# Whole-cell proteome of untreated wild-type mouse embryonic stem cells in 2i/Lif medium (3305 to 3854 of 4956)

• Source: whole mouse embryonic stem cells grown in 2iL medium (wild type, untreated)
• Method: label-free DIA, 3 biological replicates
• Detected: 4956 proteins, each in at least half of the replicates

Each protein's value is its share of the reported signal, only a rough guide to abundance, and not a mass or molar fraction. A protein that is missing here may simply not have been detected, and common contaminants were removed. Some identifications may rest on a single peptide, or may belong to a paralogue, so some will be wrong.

gene	abundance (ppm)	detected_in
Mkln1	30	3/3
Hgs	30	2/3
Pkp4	30	2/3
Ppil4	30	3/3
Calcoco1	30	2/3
Ift172	30	2/3
Crot	30	3/3
Sh3glb2	30	2/3
Chmp2b	30	2/3
Slk	30	3/3
Ak6	30	2/3
Rbpj	30	2/3
Dcaf8	30	3/3
Aldh1b1	30	2/3
Patl1	30	2/3
Rpe	30	2/3
Slc16a3	30	2/3
Pnpo	30	2/3
Cks2	30	2/3
Mlh1	29	2/3
Tprkb	29	2/3
Gigyf1	29	2/3
Gse1	29	3/3
Fam117a	29	2/3
Terf1	29	3/3
Rraga	29	2/3
Snx17	29	3/3
Bckdk	29	2/3
Scaf11	29	3/3
Ehbp1	29	2/3
Arid2	29	3/3
Dmgdh	29	2/3
Agap3	29	3/3
Bnip1	29	2/3
Gak	29	2/3
Riox1	29	2/3
Dab2ip	29	2/3
Mrpl53	29	2/3
Ascc3	29	2/3
Hacd3	29	2/3
Cog8	29	2/3
Pole3	29	2/3
Smtnl1	29	2/3
Acy3	29	2/3
Tbc1d17	29	3/3
Yeats2	29	2/3
Dot1l	29	2/3
Dtl	29	2/3
Sh3rf1	29	2/3
Tmppe	29	3/3
Casc3	29	2/3
Jakmip1	29	2/3
Trmt1l	29	2/3
Sgo1	29	3/3
Serpinb6c	29	2/3
Anapc1	29	2/3
Pdlim5	29	2/3
Med27	29	3/3
Fam76a	29	3/3
Nucb1	29	3/3
Tex30	29	2/3
Naf1	29	2/3
Tmed4	29	2/3
Ago1	29	2/3
Znf462	28	2/3
Med15	28	3/3
Lztfl1	28	2/3
Lemd3	28	2/3
Sdhc	28	3/3
Dmtn	28	2/3
Polr3e	28	2/3
Cnn2	28	2/3
Ndufb7	28	2/3
Sars2	28	2/3
Arap1	28	3/3
Egln1	28	3/3
Utp23	28	2/3
Ube3c	28	2/3
Ubap2l	28	3/3
Rtf2	28	3/3
Dnmt1	28	3/3
Phf8	28	2/3
Rheb	28	2/3
Rabgef1	28	2/3
Haus4	28	2/3
Prim2	28	2/3
Aff1	28	3/3
Mecr	28	3/3
Pramel6	28	2/3
Hrob	28	3/3
Ppil3	28	2/3
Plod1	28	3/3
Snap47	28	2/3
Aurka	28	2/3
Gstm2	28	2/3
Tmem254	28	2/3
Poglut2	28	3/3
Parn	28	2/3
Glipr2	28	3/3
Fundc2	28	3/3
Usp34	28	3/3
Spcs3	28	3/3
Glrx5	28	3/3
Snip1	28	3/3
Prkra	28	2/3
Cbll1	28	2/3
Uba1y	28	2/3
Tbc1d1	28	3/3
Prkci	28	2/3
Cdk8	28	2/3
Maged2	28	3/3
Nck1	28	2/3
Eipr1	28	2/3
Nova1	28	3/3
Wdtc1	28	2/3
Ncam1	28	2/3
Tnip1	27	2/3
Dnajc6	27	2/3
Exd2	27	2/3
Sptbn2	27	2/3
Cst3	27	2/3
Mrpl23	27	2/3
Anapc4	27	2/3
Ptpn1	27	2/3
Fcho2	27	2/3
Setx	27	3/3
Snx9	27	3/3
Stn1	27	2/3
Usp36	27	3/3
Znf830	27	3/3
Orc5	27	2/3
Nelfb	27	3/3
Camlg	27	2/3
Cltb	27	2/3
Golga3	27	2/3
Fam133b	27	2/3
Scrn2	27	2/3
Akap10	27	2/3
Ppp6r1	27	3/3
Gfm2	27	3/3
Tns1	27	2/3
Gpalpp1	27	2/3
Kdm2a	27	2/3
Tmem165	27	2/3
Ppp1r10	27	2/3
Ccdc174	27	2/3
Cmc2	27	3/3
Dennd10	27	2/3
Spindoc	27	2/3
Ankzf1	27	2/3
Rab3gap1	27	2/3
Nnt	27	3/3
Phpt1	27	3/3
Znf296	27	3/3
Glmn	27	2/3
Gprasp1	27	2/3
Tbck	27	3/3
Trappc3	27	2/3
Pdxp	27	2/3
Tmed2	27	2/3
Scml2	27	2/3
Brwd1	27	2/3
Dus3l	27	3/3
Pik3c3	27	3/3
Kcmf1	27	3/3
Trip4	27	2/3
Kif23	27	3/3
Zc3h7b	27	2/3
Hmga2	27	2/3
Gphn	27	3/3
Cep170	26	3/3
Nt5c	26	2/3
Vps52	26	2/3
Sh3bgrl2	26	2/3
Dph1	26	2/3
Srcap	26	2/3
Pcyox1l	26	2/3
Slc49a4	26	3/3
Cops6	26	2/3
Ppme1	26	3/3
Yipf3	26	2/3
Rnf214	26	2/3
Txndc12	26	2/3
Ocrl	26	2/3
Rab8b	26	2/3
Flii	26	2/3
Utp14b	26	2/3
Cog3	26	2/3
Wdr4	26	2/3
Itsn2	26	2/3
Fyttd1	26	2/3
Pir	26	2/3
Map2k7	26	2/3
Trmt61a	26	2/3
Srfbp1	26	2/3
Hbs1l	26	2/3
Zfp97	26	2/3
Snx6	26	3/3
Map2k3	26	2/3
Washc3	26	2/3
Ppp1r14b	26	2/3
Ociad1	26	2/3
Rex1bd	26	2/3
Mis18bp1	26	2/3
Cyct	26	2/3
Csad	26	2/3
Tmem231	26	3/3
Spg21	26	2/3
Becn1	26	3/3
Lins1	26	2/3
Cxxc1	26	2/3
Hus1	26	2/3
Pggt1b	26	2/3
Gga1	26	2/3
Tmed8	26	2/3
Chp1	26	2/3
Cbs	26	2/3
Ncdn	26	2/3
Ecpas	26	2/3
Ndufv2	26	2/3
Rfx1	26	2/3
Haus3	26	2/3
Mia2	26	2/3
Eps15	25	2/3
Kif18b	25	3/3
Polr3a	25	2/3
Cdc42bpg	25	2/3
Fn1	25	3/3
Dicer1	25	3/3
Baiap2	25	2/3
Fam83d	25	2/3
Dpf2	25	2/3
Tex19.1	25	2/3
Bag1	25	2/3
Wiz	25	3/3
Anks1a	25	2/3
Cep43	25	2/3
Ptges2	25	3/3
Pfn2	25	2/3
Atad2	25	2/3
Golga4	25	2/3
Coa7	25	3/3
Arf1	25	2/3
Prp4k	25	3/3
Lcmt1	25	3/3
Trappc6b	25	2/3
Med14	25	3/3
Amfr	25	2/3
Tradd	25	2/3
Ints10	25	2/3
Ythdf3	25	2/3
Ptprf	25	3/3
Trim27	25	2/3
Stat1	25	3/3
Aen	25	2/3
Qser1	25	2/3
Txnl4a	25	3/3
Dohh	25	3/3
Spice1	25	2/3
Cdc42bpb	25	3/3
Fgfr4	25	2/3
Ncapd3	25	3/3
Bst2	25	2/3
Cry1	25	2/3
Eloa	25	2/3
Srbd1	25	2/3
Arrb2	25	2/3
Nsmce4a	25	2/3
Gnai3	25	2/3
Atp6v1c1	25	2/3
Ndufs4	25	3/3
Ggnbp2	25	2/3
Nmnat1	24	2/3
Fnip1	24	3/3
Morf4l1	24	2/3
Fat1	24	3/3
Sec61a2	24	2/3
Abhd4	24	2/3
Srgap2	24	2/3
Eloc	24	2/3
Phf11	24	3/3
Hspg2	24	3/3
Mrps33	24	2/3
Pum2	24	2/3
Foxr1	24	2/3
Vhl	24	2/3
Aspm	24	2/3
Gopc	24	2/3
Mien1	24	2/3
Mrm3	24	3/3
Pi4ka	24	2/3
Epm2aip1	24	2/3
Flcn	24	2/3
Mrps21	24	3/3
Acad10	24	2/3
Znhit6	24	2/3
Mccc1	24	2/3
Taf5l	24	2/3
Slfn9	24	2/3
Mrpl10	24	2/3
Rab4b	24	2/3
Cdk5rap2	24	2/3
Arhgap32	24	2/3
Ptp4a2	24	2/3
Dcun1d5	24	3/3
Trappc1	24	2/3
Tinf2	24	2/3
Nefh	24	3/3
Rras	24	2/3
Golt1b	24	2/3
Hunk	24	2/3
Nckipsd	24	2/3
Hibch	24	2/3
Zw10	24	2/3
Klc1	24	2/3
Fads2	24	2/3
Atg5	24	2/3
Mrpl38	24	2/3
Wdr26	24	2/3
Fancd2	24	2/3
Wapl	24	2/3
Atp10d	24	2/3
Aars2	24	3/3
Fbxl19	24	2/3
Nelfe	24	3/3
Zyg11b	24	2/3
Pip5k1a	24	2/3
Zfyve16	24	2/3
Fam98c	24	2/3
Apeh	24	2/3
Slc35b2	24	2/3
Osbpl2	24	2/3
Tmem30a	23	3/3
Pitrm1	23	2/3
Unc119	23	2/3
Gtpbp6	23	2/3
Ndufb9	23	2/3
Ube2j1	23	2/3
Abitram	23	3/3
Adam19	23	2/3
Mau2	23	2/3
Mrps9	23	3/3
Mib2	23	2/3
Syne2	23	2/3
Aurkaip1	23	2/3
Ppcdc	23	3/3
Znf346	23	2/3
Aldh3a2	23	2/3
Gng12	23	3/3
2410002F23Rik	23	2/3
Ahcyl1	23	2/3
Pfdn5	23	3/3
Lgalsl	23	2/3
Pdxk	23	2/3
Luzp1	23	2/3
Arfgef2	23	2/3
Steap3	23	2/3
Gcc2	23	2/3
Ddx3y	23	2/3
Trmt112	23	2/3
Oard1	23	2/3
Itch	23	2/3
Nr0b1	23	2/3
Mtmr9	23	2/3
Coro1b	23	2/3
Man1b1	23	3/3
Paat	23	2/3
Kri1	23	3/3
4930522L14Rik	23	2/3
Cdc42ep4	23	3/3
Fam169a	23	3/3
Acyp2	23	3/3
Piezo1	23	3/3
Opa3	23	2/3
Cxadr	23	2/3
Sdr39u1	23	3/3
Cenpe	23	2/3
Prmt6	23	2/3
Banp	23	2/3
Odf2	23	2/3
Cir1	23	2/3
Pvr	23	2/3
Polr3d	23	3/3
Recql5	23	2/3
Pgm1	23	2/3
Isca1	23	2/3
Rad54l2	23	2/3
Glul	23	2/3
Rbmx2	23	2/3
Washc2	22	3/3
Riox2	22	2/3
Myh13	22	2/3
Efr3a	22	2/3
Acat1	22	2/3
Cdk5rap1	22	3/3
Epc1	22	2/3
Med23	22	2/3
Mrpl3	22	2/3
Rfx7	22	2/3
Pank2	22	2/3
Elp6	22	2/3
Haus2	22	2/3
Cers6	22	2/3
Nuf2	22	2/3
Ddx55	22	2/3
Ptgr2	22	2/3
Etnk1	22	2/3
Ripor1	22	2/3
Rhox5	22	2/3
Oplah	22	2/3
Mcts2	22	2/3
Bad	22	2/3
Pms1	22	2/3
Setd2	22	2/3
Lrrfip2	22	3/3
Kdsr	22	2/3
Rbfox2/Rbfox1	22	2/3
Aldh1l1	22	2/3
Ccdc47	22	2/3
Ndufaf1	22	2/3
Mrfap1	22	3/3
Mms22l	22	2/3
Styxl2	22	2/3
Cep192	22	2/3
Rlbp1	22	2/3
Tjap1	22	2/3
Dock7	22	2/3
Diaph2	22	2/3
Lefty2	22	2/3
Hspa1l	22	2/3
Sfxn3	22	2/3
Wdr45b	22	2/3
Polr2e	22	3/3
Rad51c	22	2/3
Abcb1b	22	2/3
Mcf2	22	2/3
Pigu	22	2/3
Dlg5	22	3/3
Htra2	22	2/3
Znf281	22	2/3
Itpka	22	2/3
Rhot2	22	2/3
Slc25a10	22	2/3
Wdr55	22	2/3
Rtn4ip1	22	2/3
Paxbp1	22	2/3
Csk	22	3/3
C2cd5	22	2/3
Hdac3	22	2/3
Fsaf1	22	2/3
Man2c1	22	2/3
Polr2d	21	3/3
Bod1l	21	2/3
Osbpl11	21	2/3
Chchd6	21	3/3
Tbc1d24	21	2/3
Cabin1	21	2/3
Rnf8	21	2/3
Raf1	21	2/3
Fanca	21	2/3
Ptcd2	21	2/3
Acox3	21	2/3
Rnf10	21	2/3
Sec24b	21	2/3
Lgi3	21	3/3
Prkar2a	21	2/3
Skic2	21	2/3
Cdk7	21	2/3
Cwc25	21	2/3
Vps13a	21	2/3
Hdhd5	21	2/3
Blm	21	2/3
Dctn5	21	2/3
Hap1	21	2/3
Lamb2	21	2/3
Grb7	21	2/3
Vps35l	21	2/3
Gm14325	21	2/3
L3mbtl2	21	2/3
Ccdc88a	21	2/3
Zfp998	21	2/3
Lxn	21	2/3
Gnpat	21	2/3
Spint1	21	2/3
Cdca3	21	2/3
Fhl1	21	2/3
Xpo6	21	3/3
Ethe1	21	2/3
Nhp2	21	3/3
Cert1	21	2/3
Tcf25	21	3/3
Ankrd28	21	2/3
Pop7	21	2/3
Dis3l2	21	2/3
Pole2	21	2/3
Exoc6b	21	2/3
Syce1	21	2/3
Dhrs4	21	2/3
Leng8	21	2/3
Taf1d	21	2/3
Itpr3	21	2/3
Rrp36	21	2/3
Cep131	21	3/3
Hikeshi	21	2/3
Gtf3c2	21	2/3
Scamp4	21	2/3
Resf1	21	2/3
Prodh	21	2/3
Mtbp	21	2/3
Sipa1l2	21	2/3
Hps1	21	2/3
Hook1	21	2/3
Ccndbp1	21	2/3
Esrp2	21	2/3
Klhl22	21	3/3
Commd5	21	2/3
Map4k5	20	3/3
Mcam	20	2/3
Abca12	20	2/3
Fbxo21	20	2/3
Frmd8	20	2/3
Txnip	20	2/3
Zmym2	20	2/3
Rnaseh2c	20	2/3
Wnk3	20	2/3
Mtmr14	20	2/3
Tcf7l1	20	2/3
Med24	20	2/3
Atad5	20	2/3
Rapgef1	20	2/3
Tmem245	20	2/3
Usf1	20	3/3
Camsap1	20	2/3
Mul1	20	2/3
Bag4	20	3/3
B3galt6	20	2/3
Nectin2	20	2/3
Tubb3	20	2/3
Tnks1bp1	20	2/3
Cpt2	20	2/3
Mastl	20	2/3
Polrmt	20	2/3
Itpkc	20	2/3
Ctps2	20	2/3
Nfya	20	3/3
Wdr59	20	2/3
Znf592	20	2/3
Dmap1	20	2/3
Rufy3	20	2/3
Kat6b	20	2/3